**Lethal (2) 41Ab, isoform A (l(2)41Ab) in Drosophila melanogaster**

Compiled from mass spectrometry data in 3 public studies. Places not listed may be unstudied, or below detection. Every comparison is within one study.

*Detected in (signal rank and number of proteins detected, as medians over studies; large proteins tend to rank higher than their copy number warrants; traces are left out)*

embryo; #730 of 1600 (1 study)
testis; #1900 of 5700 (1 study)

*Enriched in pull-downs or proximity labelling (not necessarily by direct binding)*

streptavidin pull-downs from testes lysates of Drosophila expressing GFP nanobody-TurboID | Cmb:GFP with GFP nanobody-TurboID vs flies without Cmb:GFP | quantified only in Cmb:GFP (n=3)